## CDC25 Cell division control protein 25, Saccharomyces cerevisiae

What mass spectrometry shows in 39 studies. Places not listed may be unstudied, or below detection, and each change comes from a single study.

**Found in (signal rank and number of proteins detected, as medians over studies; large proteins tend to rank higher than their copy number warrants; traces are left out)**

* cultured cells — rank 1900 of 3800 (32 studies, middle half 970 to 2200)

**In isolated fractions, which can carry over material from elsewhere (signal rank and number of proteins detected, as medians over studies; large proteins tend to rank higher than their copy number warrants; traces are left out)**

* cultured cells, vacuoles — rank 500 of 2000 (1 study)
* cultured cells, ER membranes, Rtn1 immunoisolation — rank 630 of 2300 (1 study)
* cultured cells, chromatin — rank 940 of 4300 (2 studies, 680 to 1200)

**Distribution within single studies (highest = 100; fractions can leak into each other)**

* fractions of cultured cells: whole 100, ER membranes, Rtn1 immunoisolation 54, crude membranes 40, carbonate-washed membranes 36

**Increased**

* Saccharomyces cerevisiae cells | ethanol vs glucose as carbon source, wild type | 1.7× (n=4)

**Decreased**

* glucose-limited chemostat cultures of Saccharomyces cerevisiae CEN.PK113-7D | two-compartment scale-down system with glucose gradients vs single well-mixed chemostat | 1.5× (n=18)

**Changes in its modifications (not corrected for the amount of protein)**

* S1264 phosphorylation (P04821): Saccharomyces cerevisiae wild-type cells grown in synthetic dextrose complete medium | nitrogen starvation vs exponential growth, wild type | 1.8× lower (n=6)
* S151 phosphorylation (P04821): Saccharomyces cerevisiae cells grown in SD medium | 8 days of starvation vs exponential growth, both untreated | 12× higher (n=3)
* S151 phosphorylation (P04821): Saccharomyces cerevisiae BY4741 cells | starvation vs exponential growth | 5.4× higher (n=2)
* S154 phosphorylation (P04821): Saccharomyces cerevisiae BY4741 cells | starvation vs exponential growth | 1.8× higher (n=2)
* S233 phosphorylation (P04821): Saccharomyces cerevisiae wild-type cells grown in synthetic dextrose complete medium | nitrogen starvation vs exponential growth, wild type | 2× higher (n=6)
* S418 phosphorylation (P04821): Saccharomyces cerevisiae cells grown in synthetic dextrose complete medium | rapamycin for 1 h vs untreated, in npr1 deletion cells | 2× lower (n=3)
* S421 phosphorylation (P04821): Saccharomyces cerevisiae wild-type cells grown in synthetic dextrose complete medium | nitrogen starvation vs exponential growth, wild type | 1.5× lower (n=6)
* S580 phosphorylation (P04821): Saccharomyces cerevisiae wild-type cells grown in synthetic dextrose complete medium | nitrogen starvation vs exponential growth, wild type | 1.6× lower (n=6)
* S580 phosphorylation (P04821): Saccharomyces cerevisiae BY4741 cells | starvation vs exponential growth | 3.7× higher (n=2)
* S596 phosphorylation (P04821): Saccharomyces cerevisiae cells grown in SD medium | PKA inhibitor vs untreated, in exponential growth | 2.2× lower (n=3)
* S596 phosphorylation (P04821): Saccharomyces cerevisiae cells grown in SD medium | 8 days of starvation vs exponential growth, both untreated | 2.7× lower (n=3)
* S596 phosphorylation (P04821): Saccharomyces cerevisiae cells grown in SD medium | heat shock vs exponential growth, both untreated | quantified only in exponential untreated (n=3)
* S629 phosphorylation (P04821): Saccharomyces cerevisiae wild-type cells grown in synthetic dextrose complete medium | nitrogen starvation vs exponential growth, wild type | 2× higher (n=6)
* S629 phosphorylation (P04821): Saccharomyces cerevisiae BY4741 cells | starvation vs exponential growth | 3.4× higher (n=2)
* S649 phosphorylation (P04821): Saccharomyces cerevisiae BY4741 cells | starvation vs exponential growth | quantified only in Exponential (n=2)
* S734 phosphorylation (P04821): Saccharomyces cerevisiae wild-type cells grown in synthetic dextrose complete medium | nitrogen starvation vs exponential growth, wild type | 1.7× higher (n=6)
* S772 phosphorylation (P04821): Saccharomyces cerevisiae wild-type cells grown in synthetic dextrose complete medium | nitrogen starvation vs exponential growth, wild type | 1.7× lower (n=6)
* S965 phosphorylation (P04821): Saccharomyces cerevisiae wild-type cells grown in synthetic dextrose complete medium | nitrogen starvation vs exponential growth, wild type | 1.6× lower (n=6)
* T597 phosphorylation (P04821): Saccharomyces cerevisiae wild-type cells grown in synthetic dextrose complete medium | nitrogen starvation vs exponential growth, wild type | 1.5× higher (n=6)
* T602 phosphorylation (P04821): Saccharomyces cerevisiae wild-type cells grown in synthetic dextrose complete medium | nitrogen starvation vs exponential growth, wild type | 1.8× lower (n=6)
* T604 phosphorylation (P04821): Saccharomyces cerevisiae wild-type cells grown in synthetic dextrose complete medium | nitrogen starvation vs exponential growth, wild type | 1.9× lower (n=6)
* T635 phosphorylation (P04821): Saccharomyces cerevisiae BY4741 cells | starvation vs exponential growth | 2.4× higher (n=2)